Title: Protein abundance in untreated human SEM leukemia cells carrying a CTCF degron (1 to 406 of 8135)

SEM is a human B-cell acute lymphoblastic leukemia cell line with an MLL (KMT2A) rearrangement. These cells were engineered so that both copies of the endogenous CTCF gene carry an auxin-inducible degron tag. Without auxin, the tagged CTCF stays intact. CTCF is the main insulator protein that anchors chromatin loops and domain boundaries. Whole-cell lysates were measured here by isobaric-tag proteomics.

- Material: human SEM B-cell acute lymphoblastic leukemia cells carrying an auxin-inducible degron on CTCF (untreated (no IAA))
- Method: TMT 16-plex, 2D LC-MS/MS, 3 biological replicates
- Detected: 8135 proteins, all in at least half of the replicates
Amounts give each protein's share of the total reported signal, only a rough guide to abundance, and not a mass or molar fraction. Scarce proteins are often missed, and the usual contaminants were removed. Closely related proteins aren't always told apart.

H2AC7: 0.47%; H2AC21: 0.47%; H2AC20: 0.46%; H2AX: 0.46%; H2BC11: 0.45%; H2BC21: 0.45%; Histone H2B (B4DR52): 0.45%; H2BC18: 0.45%; H2BC14: 0.45%; H1-4: 0.41%; H1-5: 0.4%; HSPA8: 0.39%; HSPA5: 0.37%; HSPA1A: 0.36%; HSPA1L: 0.35%; H2AZ1: 0.34%; H2BC13: 0.33%; GAPDH: 0.3%.
H3-3A: 0.3%; TMSB10: 0.29%; ALDOA: 0.28%; RPL23A: 0.28%; HMGB1: 0.27%; SP100: 0.27%; EIF5A: 0.27%; H1-2: 0.26%; RPL34: 0.25%; H1-1: 0.25%; H1-3: 0.25%; EEF2: 0.25%; cDNA FLJ54342, highly similar to Heat shock 70 kDa protein 1 (B4E1T6): 0.24%; PRDX4: 0.24%; EEF1A1: 0.24%; PRDX1: 0.24%; Elongation factor 1-alpha 1 (A0A4D5RAB6): 0.24%; H2BC26: 0.23%.
cDNA FLJ55253, highly similar to Actin, cytoplasmic 1 (B4DW52): 0.23%; ENO1: 0.23%; TPI1: 0.23%; NPM1: 0.22%; RPS19: 0.21%; H4C1: 0.21%; NCL: 0.21%; MDN1: 0.21%; STMN2: 0.2%; HNRNPA3: 0.2%; STMN1: 0.19%; CFL1: 0.19%; EEF1D: 0.19%; HNRNPA1: 0.19%; WDR1: 0.19%; EEF1B2: 0.19%; EEF1A2: 0.19%; cDNA FLJ52936, weakly similar to Tropomyosin alpha-4 chain (B4DTB1): 0.18%.
HSPE1: 0.18%; CENPL_173793112_17aa: 0.18%; HNRNPC: 0.18%; HNRNPCL3: 0.18%; HNRNPM: 0.18%; PPIA: 0.17%; LDHB: 0.17%; CKLF_66586572_17aa: 0.17%; RPS6: 0.17%; TPM4: 0.17%; VIM: 0.16%; PFN1: 0.16%; RPS4X: 0.16%; HS3ST3B1_14204460_87aa: 0.16%; HMGN1: 0.16%; PKM: 0.16%; ACTBL2: 0.16%; YWHAE: 0.16%.
SFN: 0.16%; Prothymosin alpha (V9HVW7): 0.16%; YWHAG: 0.16%; HNRNPU: 0.16%; YWHAB: 0.16%; RPS18: 0.16%; YWHAZ: 0.16%; YWHAQ: 0.16%; HNRNPK: 0.16%; PTMA: 0.16%; RPS16: 0.15%; CALM2: 0.15%; CALM1: 0.15%; C19orf60_18700317_14aa: 0.15%; YWHAH: 0.15%; HMGN2: 0.15%; RPL3: 0.15%; RPS7: 0.15%.
GFAP: 0.15%; TPM3: 0.15%; TPM2: 0.15%; cDNA FLJ52549, highly similar to L-lactate dehydrogenase A chain (B4DJI1): 0.15%; LDHA: 0.14%; HMGN4: 0.14%; RPL15: 0.14%; HNRNPA2B1: 0.14%; LCP1: 0.14%; IFIT5_91174519_494aa: 0.14%; RPL8: 0.14%; RALGAPA1: 0.14%; RPL7A: 0.14%; RPL21: 0.14%; PLS3: 0.14%; LMNB1: 0.14%; MYH9: 0.14%; EZR: 0.14%.
HMGB2: 0.13%; HCG18_30263949_15aa: 0.13%; HNRNPD: 0.13%; TPM1: 0.13%; FABP5: 0.13%; NUCKS1: 0.13%; NABP2_56618255_60aa: 0.13%; RACK1: 0.13%; RPL5: 0.13%; RPL24: 0.13%; HSPE1-MOB4: 0.13%; VCP: 0.13%; TUBA4A: 0.13%; RPL35: 0.13%; TUBA1B: 0.13%; TUBA1A: 0.13%; PTBP1: 0.13%; STIP1: 0.12%.
ALDOC: 0.12%; SMIM15_60457022_28aa: 0.12%; SYNCRIP: 0.12%; RPL29: 0.12%; RPS25: 0.12%; TAF15: 0.12%; ARHGDIB: 0.12%; HMGB3: 0.12%; TALDO1: 0.12%; PARP1: 0.12%; HNRNPR: 0.12%; RPL31: 0.12%; TUBB: 0.12%; HSP90AB1: 0.12%; HSP90AB2P: 0.12%; HNRNPDL: 0.12%; HSP90AA2P: 0.11%; TKT: 0.11%.
NONO: 0.11%; HSPD1: 0.11%; SNRPD2: 0.11%; FASN: 0.11%; RPL30: 0.11%; RPS27A: 0.11%; HNRNPAB: 0.11%; RBMX: 0.11%; PGK1: 0.11%; HSP90AA1: 0.11%; DDX5: 0.11%; RPL9: 0.11%; RPS10: 0.11%; PARK7: 0.11%; RPS10P5: 0.11%; PCNA: 0.11%; hCG_37498: 0.11%; TUBB2A: 0.11%.
UBA1: 0.11%; RPLP0: 0.11%; cDNA FLJ11352 fis, clone HEMBA1000020, highly similar to Tubulin beta-2C chain (B3KML9): 0.11%; ACTN4: 0.1%; ST13: 0.1%; IDH2: 0.1%; RPL4: 0.1%; RPL37: 0.1%; RALY: 0.1%; PDLIM1: 0.1%; HSP90B1: 0.1%; RPS15A: 0.1%; CFL2: 0.1%; DSTN: 0.1%; CNTRL_123884112_31aa: 0.1%; KHDRBS1: 0.1%; CALR: 0.1%; ZNF646: 0.1%.
SLC25A4: 0.1%; MSN: 0.1%; SLC25A5: 0.1%; CORO1A: 0.1%; ANXA2: 0.099%; PRDX3: 0.099%; GDI2: 0.099%; VLDLR-AS1_2621353_12aa: 0.099%; ILF2: 0.099%; RPL28: 0.098%; H1-10: 0.097%; RPL17: 0.097%; RPL6: 0.097%; RPS3: 0.097%; KHDRBS2: 0.097%; PHGDH: 0.096%; SET: 0.096%; RPL14: 0.096%.
DEK: 0.096%; XRCC5: 0.095%; CCT7: 0.095%; RPL32: 0.094%; EEF1G: 0.094%; LRIG1: 0.094%; PRKDC: 0.094%; SUPT16H: 0.093%; CCT2: 0.092%; RPS9: 0.092%; ANP32B: 0.092%; ABHD18_128886519_119aa: 0.091%; Glucose-6-phosphate isomerase (B4DVJ0): 0.09%; GPI: 0.09%; HSPA9: 0.09%; SERBP1: 0.09%; MDH2: 0.09%; cDNA FLJ57321, moderately similar to Moesin (B7Z4C7): 0.09%.
TOP2B: 0.09%; RCC2: 0.089%; BAZ1B: 0.089%; PSME1: 0.089%; LMNB2: 0.089%; RBMXL1: 0.088%; HNRNPF: 0.088%; PGD: 0.088%; CCT4: 0.087%; CNIH2_66045701_49aa: 0.087%; LMNA: 0.086%; AHCY: 0.086%; GTF2I: 0.085%; MATR3: 0.084%; SFPQ: 0.084%; EIF3A: 0.084%; DES: 0.084%; CCT5: 0.084%.
RPL13: 0.083%; SSB: 0.083%; IQGAP1: 0.083%; PRPH: 0.083%; RPL12: 0.083%; RPS2: 0.082%; XRCC6: 0.082%; RPL27: 0.082%; CYC1: 0.081%; S100A4: 0.081%; BCAP31: 0.08%; CCNI_77996936_24aa: 0.079%; ANP32A: 0.079%; SRP14: 0.079%; EPRS1: 0.079%; PRKCSH: 0.078%; CSE1L: 0.078%; PRPF19: 0.078%.
PTPN6: 0.077%; CAND1: 0.077%; RPL27A: 0.077%; CDC37: 0.077%; COMT: 0.076%; TAGLN2: 0.075%; MYH16: 0.075%; SMAP: 0.074%; CD74: 0.074%; CD74-ROS1_C6: 0.074%; PCBP1: 0.074%; ACTN1: 0.074%; TLN1: 0.073%; DDX1: 0.073%; RPL37A: 0.073%; RPN1: 0.073%; KCTD17_37447800_213aa: 0.072%; KHDRBS3: 0.072%.
IDH1: 0.072%; cDNA FLJ55484, highly similar to ATP-dependent RNA helicase DDX39 (B4DX78): 0.072%; hCG_2005638: 0.071%; MBNL2: 0.071%; RSL1D1: 0.071%; RPL26: 0.07%; PDS5B: 0.07%; PCDH17: 0.07%; TOP1: 0.07%; EIF4H: 0.069%; DHX9: 0.069%; TUBA8: 0.069%; PTBP3: 0.069%; NOLC1: 0.069%; ATP5F1A: 0.069%; DYNC1H1: 0.069%; TMPO: 0.068%; CANX: 0.068%.
SLC25A3: 0.068%; SAE1: 0.068%; RPS3A: 0.068%; RPL7: 0.068%; KHSRP: 0.067%; RPS5: 0.067%; APEX1: 0.067%; TFAM: 0.067%; RPL18: 0.067%; NUMA1: 0.067%; RPL13A: 0.067%; RCSD1: 0.067%; CCT8: 0.066%; DDX21: 0.066%; RAD23A: 0.066%; MBNL3: 0.065%; PAICS: 0.065%; NME2: 0.065%.
HNRNPL: 0.065%; VDAC1: 0.065%; RAD23B: 0.065%; PDIA3: 0.065%; SSRP1: 0.064%; TUBB3: 0.064%; FUBP1: 0.064%; TPT1: 0.064%; cDNA FLJ57740, highly similar to Transforming protein RhoA (B4DKN9): 0.064%; PSAT1: 0.064%; PSMD13: 0.063%; DIAPH1: 0.063%; HSPH1: 0.063%; NME1: 0.063%; RPL36: 0.063%; EIF4G1: 0.063%; FTH1_61734896_152aa: 0.063%; CTCF: 0.063%.
PGM2: 0.063%; TRIM28: 0.063%; CCAR2: 0.063%; PHB2: 0.063%; PABPC4: 0.062%; UBTF: 0.062%; PABPC1: 0.062%; ATIC: 0.062%; FLNA: 0.062%; ABCB4: 0.062%; PABPC3: 0.061%; AHSA1: 0.061%; MCM5: 0.061%; TUFM: 0.061%; CHD4: 0.061%; SH3BGRL3: 0.061%; EIF1AY: 0.061%; HNRNPA0: 0.061%.
MYH14: 0.06%; ARHGDIA: 0.06%; UQCRC1: 0.06%; UBE2L3: 0.06%; MYH11: 0.06%; EIF2S3: 0.06%; RPL19: 0.06%; HNRNPH1: 0.06%; SMC1A: 0.06%; PSMA7: 0.06%; PABPN1: 0.06%; U2AF2: 0.059%; FUBP3: 0.059%; YBX1: 0.059%; cDNA FLJ59033, highly similar to Protein disulfide-isomerase (B4DLN6): 0.059%; RPL36AL: 0.059%; PPP5C: 0.059%; TTN: 0.059%.
RANBP1: 0.059%; P4HB: 0.059%; VDAC3: 0.059%; Actin-related protein 2/3 complex subunit 1A (A0A1W2PNV4): 0.058%; HP1BP3: 0.058%; IMPDH2: 0.058%; RBBP7: 0.058%; AKR1A1: 0.058%; RPS21: 0.058%; RBM3: 0.058%; TLN2: 0.058%; SRSF11: 0.058%; PSMC1: 0.058%; SPN: 0.058%; VDAC2: 0.058%; RARS1: 0.058%; RDX: 0.058%; MYL6: 0.058%.
cDNA FLJ38699 fis, clone KIDNE2002168, highly similar to Short chain 3-hydroxyacyl-CoA dehydrogenase, mitochondrial (B3KTT6): 0.058%; PGK2: 0.057%; HADH: 0.057%; RBBP4: 0.057%; ZNF354B: 0.057%; RPS26: 0.057%; DYNC1I1: 0.056%; SRSF2: 0.056%; RPS17: 0.056%; CCT6A: 0.056%; DYNLL1: 0.056%; RBM14: 0.056%; PPP2R1A: 0.056%; U2SURP: 0.056%; DDB1: 0.056%; cDNA FLJ60124, highly similar to Mitochondrial dicarboxylate carrier (B4DLN1): 0.056%; MCM2: 0.055%; ZNF845: 0.055%.
AKR1B1: 0.055%; CAP1: 0.055%; TENT5C: 0.055%; TRAP1: 0.055%; CELF2: 0.055%; TMA7: 0.055%; FLNB: 0.055%; KIF3B: 0.054%; Adenylyl cyclase-associated protein (B4DNA3): 0.054%; EIF5B: 0.054%.

The most abundant proteins are what a proliferating cell line should show: core and linker histones, HSC70 and BiP chaperones, and glycolytic enzymes such as GAPDH, aldolase A, enolase 1 and triosephosphate isomerase. Translation factors EEF2, EEF1A1 and EIF5A, and nucleophosmin, also rank near the top. Isobaric-tag reporter signal only roughly tracks abundance, and peptides shared among histone and HSP70 paralogs make the order among those families uncertain.